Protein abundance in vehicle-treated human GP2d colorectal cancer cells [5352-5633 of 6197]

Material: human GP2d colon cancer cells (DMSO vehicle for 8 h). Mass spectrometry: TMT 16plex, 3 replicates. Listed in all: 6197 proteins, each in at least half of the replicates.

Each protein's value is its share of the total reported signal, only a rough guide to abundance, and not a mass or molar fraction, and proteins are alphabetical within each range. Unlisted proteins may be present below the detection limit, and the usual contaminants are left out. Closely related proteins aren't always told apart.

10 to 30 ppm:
  AASS [Q9UDR5]
  ACAD10 [Q6JQN1]
  ACTR8 [Q9H981]
  AFMID [Q63HM1]
  ALDH3A1 [P30838]
  ANO10 [Q9NW15]
  ANTXR2 [P58335]
  AP3M2 [P53677]
  AP4M1 [O00189]
  ARFGEF3 [Q5TH69]
  ARHGEF11 [O15085]
  ARRDC1 [Q8N5I2]
  ARSL [P51690]
  ASB9 [Q96DX5]
  ASXL1 [Q8IXJ9]
  ATP7A [Q04656]
  B3GNT3 [Q9Y2A9]
  B4GALT5 [O43286]
  BAD [Q92934]
  BCL7A [Q4VC05]
  BLOC1S5 [Q8TDH9]
  BOLA1 [Q9Y3E2]
  BRAF [P15056]
  BRCA1 [P38398]
  BRPF1 [P55201]
  C18orf32 [Q8TCD1]
  CAMKK2 [Q96RR4]
  CAP2 [P40123]
  CD151 [P48509]
  CDC42BPG [Q6DT37]
  CDCA3 [Q99618]
  CDCA5 [Q96FF9]
  CDK18 [Q07002]
  CENPH [Q9H3R5]
  CENPM [Q9NSP4]
  CENPU [Q71F23]
  CEP76 [Q8TAP6]
  CFL2 [Q9Y281]
  CHD8 [Q9HCK8]
  CHMP1B [Q7LBR1]
  CIR1 [Q86X95]
  CLDND1 [Q9NY35]
  CLRN3 [Q8NCR9]
  CLTCL1 [P53675]
  CMIP [Q8IY22]
  COPRS [Q9NQ92]
  COQ8B [Q96D53]
  COX20 [Q5RI15]
  COX7B [P24311]
  CWC25 [Q9NXE8]
  CYBA [P13498]
  DCP1B [Q8IZD4]
  DDB2 [Q92466]
  DDX59 [Q5T1V6]
  DFFB [O76075]
  DMTN [Q08495]
  DNA2 [P51530]
  DRP2 [Q13474]
  DTNBP1 [Q96EV8]
  DYNLT1 [P63172]
  DZIP3 [Q86Y13]
  E2F3 [O00716]
  ECSIT [Q9BQ95]
  ELP5 [Q8TE02]
  ERN2 [Q76MJ5]
  ESPL1 [Q14674]
  ESPN [B1AK53]
  FAM107B [Q9H098]
  FAM241A [Q8N8J7]
  FAM241B [Q96D05]
  FMNL2 [Q96PY5]
  FTSJ1 [Q9UET6]
  GALT [P07902]
  GATA6 [Q92908]
  GEMIN2 [O14893]
  GEMIN7 [Q9H840]
  GGA2 [Q9UJY4]
  GID4 [Q8IVV7]
  GINS4 [Q9BRT9]
  GIPC1 [O14908]
  GLS2 [Q9UI32]
  GPN1 [Q9HCN4]
  GTF2H2C/GTF2H2 [Q6P1K8]
  GTPBP8 [Q8N3Z3]
  HAUS5 [O94927]
  HGFAC [Q04756]
  HIRIP3 [Q9BW71]
  HMG20B [Q9P0W2]
  HPDL [Q96IR7]
  HPS6 [Q86YV9]
  HSDL1 [Q3SXM5]
  IFT74 [Q96LB3]
  IFT81 [Q8WYA0]
  INPP4B [O15327]
  INPP5F [Q9Y2H2]
  INTS2 [Q9H0H0]
  IQSEC1 [Q6DN90]
  KDM5A [P29375]
  KHK [P50053]
  LAMA5 [O15230]
  LMAN2L [Q9H0V9]
  LRCH3 [Q96II8]
  LRRC20 [Q8TCA0]
  MAP4K2 [Q12851]
  MARVELD3 [Q96A59]
  MAZ/VEZF1 [P56270]
  MBD4 [O95243]
  MBTPS1 [Q14703]
  MCM3AP [O60318]
  MCRIP2 [Q9BUT9]
  MED26 [O95402]
  MED27 [Q6P2C8]
  MED29 [Q9NX70]
  MFSD5 [Q6N075]
  MIOS [Q9NXC5]
  MMACHC [Q9Y4U1]
  MMADHC [Q9H3L0]
  MNAT1 [P51948]
  MRGBP [Q9NV56]
  MRPL10 [Q7Z7H8]
  MRPL54 [Q6P161]
  MSLN [Q13421]
  NARF [Q9UHQ1]
  NDUFC1 [O43677]
  NDUFS4 [O43181]
  NHLRC3 [Q5JS37]
  NLRX1 [Q86UT6]
  NOTCH1 [P46531]
  NPNT [Q6UXI9]
  NSMCE2 [Q96MF7]
  NUFIP1 [Q9UHK0]
  ORMDL2 [Q53FV1]
  OSBPL3 [Q9H4L5]
  OTUD7B [Q6GQQ9]
  PANX1 [Q96RD7]
  PARP16 [Q8N5Y8]
  PCP4 [P48539]
  PDCD2 [Q16342]
  PDCL [Q13371]
  PDSS2 [Q86YH6]
  PDZD11 [Q5EBL8]
  PEX7 [O00628]
  PGPEP1 [Q9NXJ5]
  PICK1 [Q9NRD5]
  PIP4P1 [Q86T03]
  PLOD2 [O00469]
  PMS2 [P54278]
  POLG [P54098]
  POLH [Q9Y253]
  POLR3G [O15318]
  POLRMT [O00411]
  POP4 [O95707]
  POSTN [Q15063]
  PPARG [P37231]
  PPP1R11 [O60927]
  PTPRK [Q15262]
  PWWP2A [Q96N64]
  RABL2B/RABL2A [Q9UNT1]
  RAMAC [Q9BTL3]
  RANBP10 [Q6VN20]
  RAPGEF2 [Q9Y4G8]
  RBM15B [Q8NDT2]
  RBPJ [Q06330]
  REL [Q04864]
  RFXANK [O14593]
  RHOT1 [Q8IXI2]
  RMDN2 [Q96LZ7]
  RUNDC1 [Q96C34]
  RYR2 [Q92736]
  S100A8 [P05109]
  S100A9 [P06702]
  SAP30L [Q9HAJ7]
  SCOC [Q9UIL1]
  SDHC [Q99643]
  SEC61G [P60059]
  SELENOH [Q8IZQ5]
  SELENOO [Q9BVL4]
  SEZ6L2 [Q6UXD5]
  SHOC2 [Q9UQ13]
  SMAD1 [Q15797]
  SNAPC3 [Q92966]
  SNAPIN [O95295]
  SPATS2 [Q86XZ4]
  STAT2 [P52630]
  STX16 [O14662]
  SULF2 [Q8IWU5]
  SUN2 [Q9UH99]
  SURF1 [Q15526]
  SUV39H1 [O43463]
  TAF12 [Q16514]
  TAF4 [O00268]
  TANC1 [Q9C0D5]
  TBCC [Q15814]
  TCIRG1 [Q13488]
  TEX30 [Q5JUR7]
  TIMM10B [Q9Y5J6]
  TMEM167A [Q8TBQ9]
  TMEM168 [Q9H0V1]
  TNIP1 [Q15025]
  TRAF6 [Q9Y4K3]
  TRIT1 [Q9H3H1]
  TRMT2B [Q96GJ1]
  TTC12 [Q9H892]
  TTC21B [Q7Z4L5]
  TXNDC9 [O14530]
  TXNRD2 [Q9NNW7]
  UBE2F [Q969M7]
  UBN2 [Q6ZU65]
  UBXN6 [Q9BZV1]
  UNK [Q9C0B0]
  UQCC4 [Q4G0I0]
  USP43 [Q70EL4]
  VPS13D [Q5THJ4]
  WDR47 [O94967]
  ZBTB10 [Q96DT7]
  ZBTB21 [Q9ULJ3]
  ZBTB40 [Q9NUA8]
  ZBTB7B [O15156]
  ZDHHC13 [Q8IUH4]
  ZMYM3 [Q14202]
  ZNF428 [Q96B54]
  ZNF451 [Q9Y4E5]
  ZNHIT2 [Q9UHR6]
  ZNRF2 [Q8NHG8]
  ZRSR2/ZRSR2P1 [Q15696]

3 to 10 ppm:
  ACTR3B [Q9P1U1]
  AFF1 [P51825]
  ALKBH2 [Q6NS38]
  ANKRD27 [Q96NW4]
  B3GAT3 [O94766]
  BCKDK [O14874]
  CENPL [Q8N0S6]
  CRTC2 [Q53ET0]
  CYP4F12/CYP4F3/CYP4F2/… [Q9HCS2]
  DHX40 [Q8IX18]
  EEIG2 [Q5T8I3]
  FBXO3 [Q9UK99]
  FUT3/FUT5/FUT6 [P21217]
  GALNS [P34059]
  GTF2IRD1 [Q9UHL9]
  HPS3 [Q969F9]
  IGSF8 [Q969P0]
  IRF2BPL [Q9H1B7]
  KANSL3 [Q9P2N6]
  LARGE2 [Q8N3Y3]
  LDLR [P01130]
  LNX1 [Q8TBB1]
  MAP2K6 [P52564]
  MAVS [Q7Z434]
  MBP [P02686]
  MED25 [Q71SY5]
  MIS18A [Q9NYP9]
  MKRN1/MKRN4P [Q9UHC7]
  MMP14 [P50281]
  NDUFAF5 [Q5TEU4]
  NIT1 [Q86X76]
  PIAS4 [Q8N2W9]
  PRSS8 [Q16651]
  PTPN12 [Q05209]
  PTPN3 [P26045]
  PTPRG [P23470]
  RAVER2 [Q9HCJ3]
  SCAF1 [Q9H7N4]
  SGSH [P51688]
  SLC9A6 [Q92581]
  SMTN [P53814]
  TAOK2 [Q9UL54]
  TEDC1 [Q86SX3]
  TENT2 [Q6PIY7]
  TLK2 [Q86UE8]
  TMBIM1 [Q969X1]
  TMC5 [Q6UXY8]
  TMEM115 [Q12893]
  TMEM41B [Q5BJD5]
  TWNK [Q96RR1]
  TXNIP [Q9H3M7]
  UBE2A [P49459]
  UBL5 [Q9BZL1]
  USP28 [Q96RU2]
  ZDHHC6 [Q9H6R6]
  ZNF281 [Q9Y2X9]
  ZNHIT3 [Q15649]